**Arabidopsis thaliana APC3 (Calcium-dependent mitochondrial ATP-magnesium/phosphate carrier protein 3) [Q9LY28]**

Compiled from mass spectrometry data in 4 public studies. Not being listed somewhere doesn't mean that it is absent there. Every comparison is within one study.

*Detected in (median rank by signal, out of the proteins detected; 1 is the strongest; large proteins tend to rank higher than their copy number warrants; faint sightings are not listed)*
* cell suspension culture	#2900 of 4800 (1 study)
* seed	#4400 of 7800 (1 study)

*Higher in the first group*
* seeds of Arabidopsis thaliana accession Cvi-0 vs seeds of Arabidopsis thaliana accession Col-0; Cvi-0 vs Col-0, imbibed seeds, polysomal fraction: 2.1x (n=3)

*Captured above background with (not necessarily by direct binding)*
* anti-GFP pull-downs from leaves of adult Arabidopsis thaliana plants inoculated with Pseudomonas syringae pv. tomato DC3000 hrcC-; YFP-RH3 pull-down vs untransformed control, Pst DC3000 hrcC- inoculated: quantified only in RH3 hrcC- (n=3)
* anti-GFP pull-downs from leaves of adult Arabidopsis thaliana plants inoculated with Pseudomonas syringae pv. tomato DC3000 (HopZ1a); YFP-RH3 pull-down vs untransformed control, Pst DC3000 (HopZ1a) inoculated: quantified only in RH3 HopZ1a (n=3)